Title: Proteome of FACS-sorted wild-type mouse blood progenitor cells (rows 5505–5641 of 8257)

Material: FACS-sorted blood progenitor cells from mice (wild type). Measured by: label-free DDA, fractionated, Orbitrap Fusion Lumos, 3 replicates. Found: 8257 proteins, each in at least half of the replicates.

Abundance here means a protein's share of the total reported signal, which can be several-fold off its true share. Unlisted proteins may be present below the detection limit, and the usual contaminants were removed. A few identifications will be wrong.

{"rank": 5505, "symbol": "R3hcc1", "protein": "R3H and coiled-coil domain-containing protein 1", "share (ppm)": 7.2}
{"rank": 5506, "symbol": "Gtpbp8", "protein": "GTP-binding protein 8", "share (ppm)": 7.2}
{"rank": 5507, "symbol": "Bclaf3", "protein": "BCLAF1 and THRAP3 family member 3", "share (ppm)": 7.2}
{"rank": 5508, "symbol": "Trnau1ap", "protein": "tRNA selenocysteine 1-associated protein 1", "share (ppm)": 7.2}
{"rank": 5509, "symbol": "Zfyve16", "protein": "Zinc finger FYVE domain-containing protein 16", "share (ppm)": 7.2}
{"rank": 5510, "symbol": "Xpa", "protein": "DNA repair protein complementing XP-A cells homolog", "share (ppm)": 7.2}
{"rank": 5511, "symbol": "Rbfa", "protein": "Putative ribosome-binding factor A, mitochondrial", "share (ppm)": 7.2}
{"rank": 5512, "symbol": "Kif18b", "protein": "Kinesin-like protein KIF18B", "share (ppm)": 7.2}
{"rank": 5513, "symbol": "Chtf8", "protein": "Chromosome transmission fidelity protein 8 homolog", "share (ppm)": 7.2}
{"rank": 5514, "symbol": "Ccdc97", "protein": "Coiled-coil domain-containing protein 97", "share (ppm)": 7.2}
{"rank": 5515, "symbol": "Gpn3", "protein": "GPN-loop GTPase 3", "share (ppm)": 7.2}
{"rank": 5516, "symbol": "Eri3", "protein": "ERI1 exoribonuclease 3", "share (ppm)": 7.2}
{"rank": 5517, "symbol": "Cep63", "protein": "Centrosomal protein of 63 kDa", "share (ppm)": 7.2}
{"rank": 5518, "symbol": "Cfl2", "protein": "Cofilin-2", "share (ppm)": 7.2}
{"rank": 5519, "symbol": "Txndc11", "protein": "Thioredoxin domain-containing protein 11", "share (ppm)": 7.1}
{"rank": 5520, "symbol": "Brms1", "protein": "Breast cancer metastasis-suppressor 1 homolog", "share (ppm)": 7.1}
{"rank": 5521, "symbol": "Prdm10", "protein": "PR domain zinc finger protein 10", "share (ppm)": 7.1}
{"rank": 5522, "symbol": "Med31", "protein": "Mediator of RNA polymerase II transcription subunit 31", "share (ppm)": 7.1}
{"rank": 5523, "symbol": "Evi5l", "protein": "Ecotropic viral integration site 5 like", "share (ppm)": 7.1}
{"rank": 5524, "symbol": "Trmt44", "protein": "Probable tRNA (uracil-O(2)-)-methyltransferase", "share (ppm)": 7.1}
{"rank": 5525, "symbol": "Snap47", "protein": "Synaptosomal-associated protein 47", "share (ppm)": 7.1}
{"rank": 5526, "symbol": "Pou2f2", "protein": "POU domain, class 2, transcription factor 2", "share (ppm)": 7.1}
{"rank": 5527, "symbol": "Rab43", "protein": "Ras-related protein Rab-43", "share (ppm)": 7.1}
{"rank": 5528, "symbol": "Neu1", "protein": "Sialidase-1", "share (ppm)": 7.1}
{"rank": 5529, "symbol": "Tapt1", "protein": "Transmembrane anterior posterior transformation protein 1", "share (ppm)": 7.1}
{"rank": 5530, "symbol": "Cyld", "protein": "Ubiquitin carboxyl-terminal hydrolase CYLD", "share (ppm)": 7.1}
{"rank": 5531, "symbol": "Csnk1g3", "protein": "Casein kinase I isoform gamma-3", "share (ppm)": 7.1}
{"rank": 5532, "symbol": "Dhrs13", "protein": "Dehydrogenase/reductase SDR family member 13", "share (ppm)": 7.1}
{"rank": 5533, "symbol": "Gsdme", "protein": "Gasdermin-E", "share (ppm)": 7.1}
{"rank": 5534, "symbol": "Tdrd7", "protein": "Tudor domain-containing protein 7", "share (ppm)": 7.1}
{"rank": 5535, "symbol": "Rab3a", "protein": "Ras-related protein Rab-3A", "share (ppm)": 7.1}
{"rank": 5536, "symbol": "Ttpal", "protein": "Alpha-tocopherol transfer protein-like", "share (ppm)": 7.1}
{"rank": 5537, "symbol": "Pik3r6", "protein": "Phosphoinositide 3-kinase regulatory subunit 6", "share (ppm)": 7.1}
{"rank": 5538, "symbol": "Wdr7", "protein": "WD repeat-containing protein 7", "share (ppm)": 7.1}
{"rank": 5539, "symbol": "Narf", "protein": "Nuclear prelamin A recognition factor", "share (ppm)": 7.1}
{"rank": 5540, "symbol": "Pex11b", "protein": "Peroxisomal membrane protein 11B", "share (ppm)": 7.1}
{"rank": 5541, "symbol": "Cox15", "protein": "Heme A synthase COX15", "share (ppm)": 7}
{"rank": 5542, "symbol": "Matk", "protein": "Megakaryocyte-associated tyrosine-protein kinase", "share (ppm)": 7}
{"rank": 5543, "symbol": "Dennd6a", "protein": "Protein DENND6A", "share (ppm)": 7}
{"rank": 5544, "symbol": "2410004B18Rik", "protein": "UPF0690 protein C1orf52 homolog", "share (ppm)": 7}
{"rank": 5545, "symbol": "Map2k5", "protein": "Dual specificity mitogen-activated protein kinase kinase 5", "share (ppm)": 7}
{"rank": 5546, "symbol": "Amd1/Amd2", "protein": "S-adenosylmethionine decarboxylase proenzyme 1", "share (ppm)": 7}
{"rank": 5547, "symbol": "Alg11", "protein": "GDP-Man:Man(3)GlcNAc(2)-PP-Dol alpha-1,2-mannosyltransferase", "share (ppm)": 7}
{"rank": 5548, "symbol": "Srgn", "protein": "Serglycin", "share (ppm)": 7}
{"rank": 5549, "symbol": "Txnrd3", "protein": "Thioredoxin reductase 3", "share (ppm)": 7}
{"rank": 5550, "symbol": "Naglu", "protein": "Alpha-N-acetylglucosaminidase", "share (ppm)": 7}
{"rank": 5551, "symbol": "Akirin2", "protein": "Akirin-2", "share (ppm)": 7}
{"rank": 5552, "symbol": "Slc38a2", "protein": "Sodium-coupled neutral amino acid symporter 2", "share (ppm)": 7}
{"rank": 5553, "symbol": "Hrob", "protein": "Homologous recombination OB-fold protein", "share (ppm)": 7}
{"rank": 5554, "symbol": "Tmem201", "protein": "Transmembrane protein 201", "share (ppm)": 7}
{"rank": 5555, "symbol": "Mapda", "protein": "N6-Methyl-AMP deaminase", "share (ppm)": 7}
{"rank": 5556, "symbol": "Zrsr2", "protein": "U2 small nuclear ribonucleoprotein auxiliary factor 35 kDa subunit-related protein 2", "share (ppm)": 7}
{"rank": 5557, "symbol": "Cln6", "protein": "Ceroid-lipofuscinosis, neuronal 6", "share (ppm)": 7}
{"rank": 5558, "symbol": "Irgm2", "protein": "Immunity-related GTPase family M protein 2", "share (ppm)": 7}
{"rank": 5559, "symbol": "Ccdc102a", "protein": "Coiled-coil domain-containing protein 102A", "share (ppm)": 7}
{"rank": 5560, "symbol": "Ube2a", "protein": "Ubiquitin-conjugating enzyme E2 A", "share (ppm)": 7}
{"rank": 5561, "symbol": "Gspt2", "protein": "Eukaryotic peptide chain release factor GTP-binding subunit ERF3B", "share (ppm)": 7}
{"rank": 5562, "symbol": "Tubgcp6", "protein": "Gamma-tubulin complex component 6", "share (ppm)": 7}
{"rank": 5563, "symbol": "Atrip", "protein": "ATR-interacting protein", "share (ppm)": 7}
{"rank": 5564, "symbol": "Bap1", "protein": "Ubiquitin carboxyl-terminal hydrolase BAP1", "share (ppm)": 7}
{"rank": 5565, "symbol": "Emilin2", "protein": "EMILIN-2", "share (ppm)": 6.9}
{"rank": 5566, "symbol": "Dguok", "protein": "Deoxyguanosine kinase, mitochondrial", "share (ppm)": 6.9}
{"rank": 5567, "symbol": "Sfxn2", "protein": "Sideroflexin-2", "share (ppm)": 6.9}
{"rank": 5568, "symbol": "Mboat7", "protein": "Membrane-bound acylglycerophosphatidylinositol O-acyltransferase MBOAT7", "share (ppm)": 6.9}
{"rank": 5569, "symbol": "Pdrg1", "protein": "p53 and DNA damage-regulated protein 1", "share (ppm)": 6.9}
{"rank": 5570, "symbol": "Cchcr1", "protein": "Coiled-coil alpha-helical rod protein 1", "share (ppm)": 6.9}
{"rank": 5571, "symbol": "Mindy1", "protein": "Ubiquitin carboxyl-terminal hydrolase MINDY-1", "share (ppm)": 6.9}
{"rank": 5572, "symbol": "5730455P16Rik", "protein": "Protein Njmu-R1", "share (ppm)": 6.9}
{"rank": 5573, "symbol": "Maskbp3", "protein": "Multiple ankyrin repeats single KH domain binding protein 3", "share (ppm)": 6.9}
{"rank": 5574, "symbol": "Rab37", "protein": "Ras-related protein Rab-37", "share (ppm)": 6.9}
{"rank": 5575, "symbol": "Lss", "protein": "Lanosterol synthase", "share (ppm)": 6.9}
{"rank": 5576, "symbol": "Zfp971", "protein": "Zinc finger protein 971", "share (ppm)": 6.9}
{"rank": 5577, "symbol": "Acad10", "protein": "Acyl-CoA dehydrogenase family member 10", "share (ppm)": 6.9}
{"rank": 5578, "symbol": "Fut11", "protein": "GDP-fucose protein O-fucosyltransferase 4", "share (ppm)": 6.9}
{"rank": 5579, "symbol": "Chchd7", "protein": "Coiled-coil-helix-coiled-coil-helix domain-containing protein 7", "share (ppm)": 6.9}
{"rank": 5580, "symbol": "Rlim", "protein": "E3 ubiquitin-protein ligase RLIM", "share (ppm)": 6.9}
{"rank": 5581, "symbol": "Arb2a", "protein": "Cotranscriptional regulator ARB2A", "share (ppm)": 6.9}
{"rank": 5582, "symbol": "Tmem63a", "protein": "Mechanosensitive cation channel TMEM63A", "share (ppm)": 6.9}
{"rank": 5583, "symbol": "Znf263", "protein": "Zinc finger protein 263", "share (ppm)": 6.9}
{"rank": 5584, "symbol": "Atp6v0a2", "protein": "V-type proton ATPase 116 kDa subunit a 2", "share (ppm)": 6.8}
{"rank": 5585, "symbol": "Zc3h3", "protein": "Zinc finger CCCH domain-containing protein 3", "share (ppm)": 6.8}
{"rank": 5586, "symbol": "Epc1", "protein": "Enhancer of polycomb homolog 1", "share (ppm)": 6.8}
{"rank": 5587, "symbol": "Zcchc7", "protein": "Zinc finger CCHC domain-containing protein 7", "share (ppm)": 6.8}
{"rank": 5588, "symbol": "Ubap1", "protein": "Ubiquitin-associated protein 1", "share (ppm)": 6.8}
{"rank": 5589, "symbol": "Xxylt1", "protein": "Xyloside xylosyltransferase 1", "share (ppm)": 6.8}
{"rank": 5590, "symbol": "Mms22l", "protein": "Protein MMS22-like", "share (ppm)": 6.8}
{"rank": 5591, "symbol": "Hsf1", "protein": "Heat shock factor protein 1", "share (ppm)": 6.8}
{"rank": 5592, "symbol": "Fcsk", "protein": "L-fucose kinase", "share (ppm)": 6.8}
{"rank": 5593, "symbol": "Tbc1d22b", "protein": "TBC1 domain family, member 22B", "share (ppm)": 6.8}
{"rank": 5594, "symbol": "Ints15", "protein": "Integrator complex subunit 15", "share (ppm)": 6.8}
{"rank": 5595, "symbol": "Fbxo28", "protein": "F-box only protein 28", "share (ppm)": 6.8}
{"rank": 5596, "symbol": "Bcl9", "protein": "B-cell CLL/lymphoma 9 protein", "share (ppm)": 6.8}
{"rank": 5597, "symbol": "Pglyrp1", "protein": "Peptidoglycan recognition protein 1", "share (ppm)": 6.8}
{"rank": 5598, "symbol": "Prkag2", "protein": "5'-AMP-activated protein kinase subunit gamma-2", "share (ppm)": 6.8}
{"rank": 5599, "symbol": "Klc2", "protein": "Kinesin light chain 2", "share (ppm)": 6.8}
{"rank": 5600, "symbol": "Kif3a", "protein": "Kinesin-like protein KIF3A", "share (ppm)": 6.8}
{"rank": 5601, "symbol": "Nek4", "protein": "Serine/threonine-protein kinase Nek4", "share (ppm)": 6.7}
{"rank": 5602, "symbol": "Lrrc25", "protein": "Leucine-rich repeat-containing protein 25", "share (ppm)": 6.7}
{"rank": 5603, "symbol": "Grpel2", "protein": "GrpE protein homolog 2, mitochondrial", "share (ppm)": 6.7}
{"rank": 5604, "symbol": "Gale", "protein": "UDP-glucose 4-epimerase", "share (ppm)": 6.7}
{"rank": 5605, "symbol": "Htatip2", "protein": "Protein HTATIP2", "share (ppm)": 6.7}
{"rank": 5606, "symbol": "Klhl3", "protein": "Kelch-like protein 3", "share (ppm)": 6.7}
{"rank": 5607, "symbol": "Cd37", "protein": "Leukocyte antigen CD37", "share (ppm)": 6.7}
{"rank": 5608, "symbol": "Zbtb34", "protein": "Zinc finger and BTB domain containing 34", "share (ppm)": 6.7}
{"rank": 5609, "symbol": "Degs1", "protein": "Sphingolipid delta(4)-desaturase DES1", "share (ppm)": 6.7}
{"rank": 5610, "symbol": "Pls3", "protein": "Plastin-3", "share (ppm)": 6.7}
{"rank": 5611, "symbol": "Dst", "protein": "Dystonin", "share (ppm)": 6.7}
{"rank": 5612, "symbol": "Snx20", "protein": "Sorting nexin-20", "share (ppm)": 6.7}
{"rank": 5613, "symbol": "Rimoc1", "protein": "RAB7A-interacting MON1-CCZ1 complex subunit 1", "share (ppm)": 6.7}
{"rank": 5614, "symbol": "Itgb1bp1", "protein": "Integrin beta-1-binding protein 1", "share (ppm)": 6.7}
{"rank": 5615, "symbol": "Itgb5", "protein": "Integrin beta-5", "share (ppm)": 6.7}
{"rank": 5616, "symbol": "Phf20l1", "protein": "PHD finger protein 20-like protein 1", "share (ppm)": 6.7}
{"rank": 5617, "symbol": "Haao", "protein": "3-hydroxyanthranilate 3,4-dioxygenase", "share (ppm)": 6.7}
{"rank": 5618, "symbol": "Crbn", "protein": "Protein cereblon", "share (ppm)": 6.7}
{"rank": 5619, "symbol": "Trex1", "protein": "Three-prime repair exonuclease 1", "share (ppm)": 6.7}
{"rank": 5620, "symbol": "R3hdm2", "protein": "R3H domain-containing protein 2", "share (ppm)": 6.7}
{"rank": 5621, "symbol": "Fmo5", "protein": "Flavin-containing monooxygenase 5", "share (ppm)": 6.7}
{"rank": 5622, "symbol": "Borcs5", "protein": "BLOC-1-related complex subunit 5", "share (ppm)": 6.7}
{"rank": 5623, "symbol": "Nabp2", "protein": "SOSS complex subunit B1", "share (ppm)": 6.7}
{"rank": 5624, "symbol": "Cnot6", "protein": "CCR4-NOT transcription complex subunit 6", "share (ppm)": 6.7}
{"rank": 5625, "symbol": "Terf1", "protein": "Telomeric repeat-binding factor 1", "share (ppm)": 6.6}
{"rank": 5626, "symbol": "Rab24", "protein": "Ras-related protein Rab-24", "share (ppm)": 6.6}
{"rank": 5627, "symbol": "Wrn", "protein": "Bifunctional 3'-5' exonuclease/ATP-dependent helicase WRN", "share (ppm)": 6.6}
{"rank": 5628, "symbol": "Gabarap", "protein": "Gamma-aminobutyric acid receptor-associated protein", "share (ppm)": 6.6}
{"rank": 5629, "symbol": "Apoo", "protein": "MICOS complex subunit Mic26", "share (ppm)": 6.6}
{"rank": 5630, "symbol": "Fam193b", "protein": "Protein FAM193B", "share (ppm)": 6.6}
{"rank": 5631, "symbol": "Lrr1", "protein": "Leucine-rich repeat protein 1", "share (ppm)": 6.6}
{"rank": 5632, "symbol": "Cryzl2", "protein": "Quinone oxidoreductase-like protein 2", "share (ppm)": 6.6}
{"rank": 5633, "symbol": "Naa12", "protein": "N-terminal amino-acid N(alpha)-acetyltransferase NatA", "share (ppm)": 6.6}
{"rank": 5634, "symbol": "Uchl1", "protein": "Ubiquitin carboxyl-terminal hydrolase isozyme L1", "share (ppm)": 6.6}
{"rank": 5635, "symbol": "Map1b", "protein": "Microtubule-associated protein 1B", "share (ppm)": 6.6}
{"rank": 5636, "symbol": "Ttc17", "protein": "Tetratricopeptide repeat protein 17", "share (ppm)": 6.6}
{"rank": 5637, "symbol": "Tprg1l", "protein": "Tumor protein p63-regulated gene 1-like protein", "share (ppm)": 6.6}
{"rank": 5638, "symbol": "Nagk", "protein": "N-acetyl-D-glucosamine kinase", "share (ppm)": 6.6}
{"rank": 5639, "symbol": "Klhl7", "protein": "Kelch-like protein 7", "share (ppm)": 6.6}
{"rank": 5640, "symbol": "Mnd1", "protein": "Meiotic nuclear division protein 1 homolog", "share (ppm)": 6.6}
{"rank": 5641, "symbol": "Zc3h8", "protein": "Zinc finger CCCH domain-containing protein 8", "share (ppm)": 6.6}